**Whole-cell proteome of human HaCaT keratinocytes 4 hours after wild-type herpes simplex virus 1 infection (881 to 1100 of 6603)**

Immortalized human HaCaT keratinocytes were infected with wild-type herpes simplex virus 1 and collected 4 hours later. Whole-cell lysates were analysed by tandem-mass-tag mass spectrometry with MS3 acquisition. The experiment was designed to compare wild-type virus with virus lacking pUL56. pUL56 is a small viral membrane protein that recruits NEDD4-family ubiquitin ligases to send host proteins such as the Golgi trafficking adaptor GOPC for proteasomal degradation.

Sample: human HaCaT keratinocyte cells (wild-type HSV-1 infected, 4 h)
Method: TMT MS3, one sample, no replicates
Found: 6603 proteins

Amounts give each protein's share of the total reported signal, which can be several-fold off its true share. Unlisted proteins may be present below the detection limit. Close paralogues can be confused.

| Rank | Gene name | Description | Abundance (%) |
| --- | --- | --- | --- |
| 881 | ZC3H11A | Zinc finger CCCH domain-containing protein 11A | 0.027 |
| 882 | DHX38 | Pre-mRNA-splicing factor ATP-dependent RNA helicase PRP16 | 0.027 |
| 883 | BASP1 | Brain acid soluble protein 1 | 0.027 |
| 884 | EPS8L2 | Epidermal growth factor receptor kinase substrate 8-like protein 2 | 0.027 |
| 885 | SRP72 | Signal recognition particle subunit SRP72 | 0.027 |
| 886 | MCM7 | DNA replication licensing factor MCM7 | 0.027 |
| 887 | MAD1L1 | Mitotic spindle assembly checkpoint protein MAD1 | 0.027 |
| 888 | SARG | Specifically androgen-regulated gene protein | 0.027 |
| 889 | UBE2O | (E3-independent) E2 ubiquitin-conjugating enzyme | 0.027 |
| 890 | CTNNBL1 | Beta-catenin-like protein 1 | 0.027 |
| 891 | EBNA1BP2 | Probable rRNA-processing protein EBP2 | 0.027 |
| 892 | RSU1 | Ras suppressor protein 1 | 0.027 |
| 893 | SWAP70 | Switch-associated protein 70 | 0.027 |
| 894 | RBM10 | RNA-binding protein 10 | 0.027 |
| 895 | PTGR1 | Prostaglandin reductase 1 | 0.027 |
| 896 | MEAK7 | MTOR-associated protein MEAK7 | 0.027 |
| 897 | SEC31A | Protein transport protein Sec31A | 0.027 |
| 898 | EPS15L1 | Epidermal growth factor receptor substrate 15-like 1 | 0.027 |
| 899 | NMT1 | Glycylpeptide N-tetradecanoyltransferase 1 | 0.027 |
| 900 | XAB2 | Pre-mRNA-splicing factor SYF1 | 0.027 |
| 901 | LUZP1 | Leucine zipper protein 1 | 0.027 |
| 902 | HNRNPH3 | Heterogeneous nuclear ribonucleoprotein H3 | 0.027 |
| 903 | ARHGDIB | Rho GDP-dissociation inhibitor 2 | 0.027 |
| 904 | IGF2BP3 | Insulin-like growth factor 2 mRNA-binding protein 3 | 0.027 |
| 905 | THOP1 | Thimet oligopeptidase | 0.027 |
| 906 | GAPVD1 | GTPase-activating protein and VPS9 domain-containing protein 1 | 0.027 |
| 907 | TMPO | Lamina-associated polypeptide 2, isoform alpha | 0.027 |
| 908 | RAP1B | Ras-related protein Rap-1b | 0.027 |
| 909 | RPS14 | Small ribosomal subunit protein uS11 | 0.027 |
| 910 | SEC63 | Translocation protein SEC63 homolog | 0.027 |
| 911 | COX4I1 | Cytochrome c oxidase subunit 4 isoform 1, mitochondrial | 0.027 |
| 912 | RPSA | Small ribosomal subunit protein uS2 | 0.027 |
| 913 | ATAD2 | ATPase family AAA domain-containing protein 2 | 0.027 |
| 914 | COBLL1 | Cordon-bleu protein-like 1 | 0.027 |
| 915 | UBR7 | Putative E3 ubiquitin-protein ligase UBR7 | 0.027 |
| 916 | HDAC2 | Histone deacetylase 2 | 0.027 |
| 917 | CDC42 | Cell division control protein 42 homolog | 0.027 |
| 918 | CAT | Catalase | 0.027 |
| 919 | PFKM | ATP-dependent 6-phosphofructokinase, muscle type | 0.027 |
| 920 | PTBP1 | Polypyrimidine tract-binding protein 1 | 0.027 |
| 921 | SNRPB | Small nuclear ribonucleoprotein-associated proteins B and B' | 0.027 |
| 922 | ELP1 | Elongator complex protein 1 | 0.027 |
| 923 | POLR2B | DNA-directed RNA polymerase II subunit RPB2 | 0.026 |
| 924 | NUP50 | Nuclear pore complex protein Nup50 | 0.026 |
| 925 | BAG3 | BAG family molecular chaperone regulator 3 | 0.026 |
| 926 | ABCF1 | ATP-binding cassette sub-family F member 1 | 0.026 |
| 927 | PTBP3 | Polypyrimidine tract-binding protein 3 | 0.026 |
| 928 | LUC7L2 | Putative RNA-binding protein Luc7-like 2 | 0.026 |
| 929 | SRPRB | Signal recognition particle receptor subunit beta | 0.026 |
| 930 | PTPN1 | Tyrosine-protein phosphatase non-receptor type 1 | 0.026 |
| 931 | GTF3C1 | General transcription factor 3C polypeptide 1 | 0.026 |
| 932 | PDLIM5 | PDZ and LIM domain protein 5 | 0.026 |
| 933 | ITPR3 | Inositol 1,4,5-trisphosphate-gated calcium channel ITPR3 | 0.026 |
| 934 | FHL2 | Four and a half LIM domains protein 2 | 0.026 |
| 935 | SEC23IP | SEC23-interacting protein | 0.026 |
| 936 | POLA1 | DNA polymerase alpha catalytic subunit | 0.026 |
| 937 | PSMB6 | Proteasome subunit beta type-6 | 0.026 |
| 938 | NAA10 | N-alpha-acetyltransferase 10 | 0.026 |
| 939 | ZYX | Zyxin | 0.026 |
| 940 | TTC1 | Tetratricopeptide repeat protein 1 | 0.026 |
| 941 | TNS3 | Tensin-3 | 0.026 |
| 942 | BOD1L1 | Biorientation of chromosomes in cell division protein 1-like 1 | 0.026 |
| 943 | RPL36AL | Ribosomal protein eL42-like | 0.026 |
| 944 | KIFC1 | Kinesin-like protein KIFC1 | 0.026 |
| 945 | RPS7 | Small ribosomal subunit protein eS7 | 0.026 |
| 946 | KDM3B | Lysine-specific demethylase 3B | 0.026 |
| 947 | SRP68 | Signal recognition particle subunit SRP68 | 0.026 |
| 948 | CPNE3 | Copine-3 | 0.026 |
| 949 | GFM1 | Elongation factor G, mitochondrial | 0.026 |
| 950 | CBR3 | Carbonyl reductase [NADPH] 3 | 0.026 |
| 951 | PRRC2A | Protein PRRC2A | 0.026 |
| 952 | NAP1L4 | Nucleosome assembly protein 1-like 4 | 0.026 |
| 953 | PCMT1 | Protein-L-isoaspartate(D-aspartate) O-methyltransferase | 0.026 |
| 954 | RAD23B | UV excision repair protein RAD23 homolog B | 0.026 |
| 955 | MICU1 | Calcium uptake protein 1, mitochondrial | 0.026 |
| 956 | SRSF4 | Serine/arginine-rich splicing factor 4 | 0.026 |
| 957 | DLGAP5 | Disks large-associated protein 5 | 0.026 |
| 958 | SNX6 | Sorting nexin-6 | 0.026 |
| 959 | AGL | Glycogen debranching enzyme | 0.026 |
| 960 | ANO1 | Anoctamin-1 | 0.026 |
| 961 | APEH | Acylamino-acid-releasing enzyme | 0.026 |
| 962 | SAFB2 | Scaffold attachment factor B2 | 0.026 |
| 963 | SKIC2 | Superkiller complex protein 2 | 0.026 |
| 964 | ACADM | Medium-chain specific acyl-CoA dehydrogenase, mitochondrial | 0.026 |
| 965 | PRPF40A | Pre-mRNA-processing factor 40 homolog A | 0.026 |
| 966 | RPS13 | Small ribosomal subunit protein uS15 | 0.026 |
| 967 | GIGYF2 | GRB10-interacting GYF protein 2 | 0.026 |
| 968 | USP10 | Ubiquitin carboxyl-terminal hydrolase 10 | 0.026 |
| 969 | PGM2 | Phosphopentomutase | 0.026 |
| 970 | PRPS2 | Ribose-phosphate pyrophosphokinase 2 | 0.026 |
| 971 | BANF1 | Barrier-to-autointegration factor | 0.026 |
| 972 | HNRNPUL1 | Heterogeneous nuclear ribonucleoprotein U-like protein 1 | 0.026 |
| 973 | VASP | Vasodilator-stimulated phosphoprotein | 0.026 |
| 974 | CSTF3 | Cleavage stimulation factor subunit 3 | 0.026 |
| 975 | SEPTIN2 | Septin-2 | 0.026 |
| 976 | CD109 | CD109 antigen | 0.026 |
| 977 | EIF6 | Eukaryotic translation initiation factor 6 | 0.026 |
| 978 | DUT | Deoxyuridine 5'-triphosphate nucleotidohydrolase, mitochondrial | 0.026 |
| 979 | ATRX | Transcriptional regulator ATRX | 0.025 |
| 980 | RBM14 | RNA-binding protein 14 | 0.025 |
| 981 | STRAP | Serine-threonine kinase receptor-associated protein | 0.025 |
| 982 | MAP2K2 | Dual specificity mitogen-activated protein kinase kinase 2 | 0.025 |
| 983 | EIF3H | Eukaryotic translation initiation factor 3 subunit H | 0.025 |
| 984 | MAPK1 | Mitogen-activated protein kinase 1 | 0.025 |
| 985 | STK24 | Serine/threonine-protein kinase 24 | 0.025 |
| 986 | GLS | Glutaminase kidney isoform, mitochondrial | 0.025 |
| 987 | SH3BP1 | SH3 domain-binding protein 1 | 0.025 |
| 988 | HELLS | Lymphoid-specific helicase | 0.025 |
| 989 | POLD1 | DNA polymerase delta catalytic subunit | 0.025 |
| 990 | CLTB | Clathrin light chain B | 0.025 |
| 991 | DNAJC13 | DnaJ homolog subfamily C member 13 | 0.025 |
| 992 | ACOT9 | Acyl-coenzyme A thioesterase 9, mitochondrial | 0.025 |
| 993 | ALDH7A1 | Alpha-aminoadipic semialdehyde dehydrogenase | 0.025 |
| 994 | ARFGEF1 | Brefeldin A-inhibited guanine nucleotide-exchange protein 1 | 0.025 |
| 995 | SMAP | Small acidic protein | 0.025 |
| 996 | NANS | N-acetylneuraminate-9-phosphate synthase | 0.025 |
| 997 | ECI2 | Enoyl-CoA delta isomerase 2 | 0.025 |
| 998 | RAB3GAP1 | Rab3 GTPase-activating protein catalytic subunit | 0.025 |
| 999 | GPATCH8 | G patch domain-containing protein 8 | 0.025 |
| 1000 | DDX23 | Probable ATP-dependent RNA helicase DDX23 | 0.025 |
| 1001 | ME2 | NAD-dependent malic enzyme, mitochondrial | 0.025 |
| 1002 | RPL12 | Large ribosomal subunit protein uL11 | 0.025 |
| 1003 | ACTR3 | Actin-related protein 3 | 0.025 |
| 1004 | HIP1R | Huntingtin-interacting protein 1-related protein | 0.025 |
| 1005 | RPN2 | Dolichyl-diphosphooligosaccharide--protein glycosyltransferase subunit 2 | 0.025 |
| 1006 | LTN1 | E3 ubiquitin-protein ligase listerin | 0.025 |
| 1007 | CSTF2T | Cleavage stimulation factor subunit 2 tau variant | 0.025 |
| 1008 | CD2AP | CD2-associated protein | 0.025 |
| 1009 | KDM1A | Lysine-specific histone demethylase 1A | 0.025 |
| 1010 | SNW1 | SNW domain-containing protein 1 | 0.025 |
| 1011 | AP2A2 | AP-2 complex subunit alpha-2 | 0.025 |
| 1012 | IFI16 | Gamma-interferon-inducible protein 16 | 0.025 |
| 1013 | IGF2BP2 | Insulin-like growth factor 2 mRNA-binding protein 2 | 0.025 |
| 1014 | NSFL1C | NSFL1 cofactor p47 | 0.025 |
| 1015 | PRP4K | Serine/threonine-protein kinase PRP4 homolog | 0.025 |
| 1016 | DSTN | Destrin | 0.025 |
| 1017 | PAFAH1B1 | Platelet-activating factor acetylhydrolase IB subunit beta | 0.025 |
| 1018 | PCK2 | Phosphoenolpyruvate carboxykinase [GTP], mitochondrial | 0.025 |
| 1019 | XPNPEP1 | Xaa-Pro aminopeptidase 1 | 0.025 |
| 1020 | GNL3L | Guanine nucleotide-binding protein-like 3-like protein | 0.025 |
| 1021 | MLEC | Malectin | 0.025 |
| 1022 | FANCI | Fanconi anemia group I protein | 0.025 |
| 1023 | MAT2A | S-adenosylmethionine synthase isoform type-2 | 0.025 |
| 1024 | RCC1 | Regulator of chromosome condensation | 0.025 |
| 1025 | ITPA | Inosine triphosphate pyrophosphatase | 0.025 |
| 1026 | CAPZA1 | F-actin-capping protein subunit alpha-1 | 0.025 |
| 1027 | UFL1 | E3 UFM1-protein ligase 1 | 0.025 |
| 1028 | CPSF6 | Cleavage and polyadenylation specificity factor subunit 6 | 0.025 |
| 1029 | RPAP3 | RNA polymerase II-associated protein 3 | 0.025 |
| 1030 | ZPR1 | Zinc finger protein ZPR1 | 0.025 |
| 1031 | CIAPIN1 | Anamorsin | 0.025 |
| 1032 | HSDL2 | Hydroxysteroid dehydrogenase-like protein 2 | 0.024 |
| 1033 | POLR1A | DNA-directed RNA polymerase I subunit RPA1 | 0.024 |
| 1034 | RPS15 | Small ribosomal subunit protein uS19 | 0.024 |
| 1035 | RBM19 | Probable RNA-binding protein 19 | 0.024 |
| 1036 | ERP29 | Endoplasmic reticulum resident protein 29 | 0.024 |
| 1037 | LARP7 | La-related protein 7 | 0.024 |
| 1038 | RALY | RNA-binding protein Raly | 0.024 |
| 1039 | PPP1R10 | Serine/threonine-protein phosphatase 1 regulatory subunit 10 | 0.024 |
| 1040 | TUBGCP3 | Gamma-tubulin complex component 3 | 0.024 |
| 1041 | RPL28 | Large ribosomal subunit protein eL28 | 0.024 |
| 1042 | EIF3F | Eukaryotic translation initiation factor 3 subunit F | 0.024 |
| 1043 | RHOC | Rho-related GTP-binding protein RhoC | 0.024 |
| 1044 | SH3GLB2 | Endophilin-B2 | 0.024 |
| 1045 | ADSL | Adenylosuccinate lyase | 0.024 |
| 1046 | PFAS | Phosphoribosylformylglycinamidine synthase | 0.024 |
| 1047 | MOV10 | Helicase MOV-10 | 0.024 |
| 1048 | ERO1A | ERO1-like protein alpha | 0.024 |
| 1049 | TIAL1 | Nucleolysin TIAR | 0.024 |
| 1050 | VPS13C | Intermembrane lipid transfer protein VPS13C | 0.024 |
| 1051 | ARHGAP29 | Rho GTPase-activating protein 29 | 0.024 |
| 1052 | AFG3L2 | Mitochondrial inner membrane m-AAA protease component AFG3L2 | 0.024 |
| 1053 | KIF14 | Kinesin-like protein KIF14 | 0.024 |
| 1054 | SCAF11 | Protein SCAF11 | 0.024 |
| 1055 | USP47 | Ubiquitin carboxyl-terminal hydrolase 47 | 0.024 |
| 1056 | PUM3 | Pumilio homolog 3 | 0.024 |
| 1057 | BICD2 | Protein bicaudal D homolog 2 | 0.024 |
| 1058 | AP3B1 | AP-3 complex subunit beta-1 | 0.024 |
| 1059 | RANBP3 | Ran-binding protein 3 | 0.024 |
| 1060 | DOCK9 | Dedicator of cytokinesis protein 9 | 0.024 |
| 1061 | SART1 | U4/U6.U5 tri-snRNP-associated protein 1 | 0.024 |
| 1062 | BCL2L2 | Bcl-2-like protein 2 | 0.024 |
| 1063 | MARS1 | Methionine--tRNA ligase, cytoplasmic | 0.024 |
| 1064 | FLOT1 | Flotillin-1 | 0.024 |
| 1065 | TRIO | Triple functional domain protein | 0.024 |
| 1066 | COX5A | Cytochrome c oxidase subunit 5A, mitochondrial | 0.024 |
| 1067 | NUP155 | Nuclear pore complex protein Nup155 | 0.024 |
| 1068 | ITGA2 | Integrin alpha-2 | 0.024 |
| 1069 | CUL3 | Cullin-3 | 0.024 |
| 1070 | ALCAM | CD166 antigen | 0.024 |
| 1071 | TOR1AIP1 | Torsin-1A-interacting protein 1 | 0.024 |
| 1072 | GGCT | Gamma-glutamylcyclotransferase | 0.024 |
| 1073 | STK3 | Serine/threonine-protein kinase 3 | 0.024 |
| 1074 | PTPN11 | Tyrosine-protein phosphatase non-receptor type 11 | 0.024 |
| 1075 | IDH3A | Isocitrate dehydrogenase [NAD] subunit alpha, mitochondrial | 0.024 |
| 1076 | SRRM1 | Serine/arginine repetitive matrix protein 1 | 0.024 |
| 1077 | STIM1 | Stromal interaction molecule 1 | 0.023 |
| 1078 | EHBP1 | EH domain-binding protein 1 | 0.023 |
| 1079 | PSME3 | Proteasome activator complex subunit 3 | 0.023 |
| 1080 | USO1 | General vesicular transport factor p115 | 0.023 |
| 1081 | USP7 | Ubiquitin carboxyl-terminal hydrolase 7 | 0.023 |
| 1082 | SUB1 | Activated RNA polymerase II transcriptional coactivator p15 | 0.023 |
| 1083 | SMARCC1 | SWI/SNF complex subunit SMARCC1 | 0.023 |
| 1084 | CLIC4 | Chloride intracellular channel protein 4 | 0.023 |
| 1085 | DDAH1 | N(G),N(G)-dimethylarginine dimethylaminohydrolase 1 | 0.023 |
| 1086 | PARN | Poly(A)-specific ribonuclease PARN | 0.023 |
| 1087 | RPA1 | Replication protein A 70 kDa DNA-binding subunit | 0.023 |
| 1088 | FUS | RNA-binding protein FUS | 0.023 |
| 1089 | DKC1 | H/ACA ribonucleoprotein complex subunit DKC1 | 0.023 |
| 1090 | TLN2 | Talin-2 | 0.023 |
| 1091 | PSIP1 | PC4 and SFRS1-interacting protein | 0.023 |
| 1092 | ANKLE2 | Ankyrin repeat and LEM domain-containing protein 2 | 0.023 |
| 1093 | AK4 | Adenylate kinase 4, mitochondrial | 0.023 |
| 1094 | ERCC6L | DNA excision repair protein ERCC-6-like | 0.023 |
| 1095 | PUS7 | Pseudouridylate synthase 7 homolog | 0.023 |
| 1096 | ANXA4 | Annexin A4 | 0.023 |
| 1097 | ALDH3A2 | Aldehyde dehydrogenase family 3 member A2 | 0.023 |
| 1098 | CIP2A | Protein CIP2A | 0.023 |
| 1099 | CLIP2 | CAP-Gly domain-containing linker protein 2 | 0.023 |
| 1100 | DDX20 | Probable ATP-dependent RNA helicase DDX20 | 0.023 |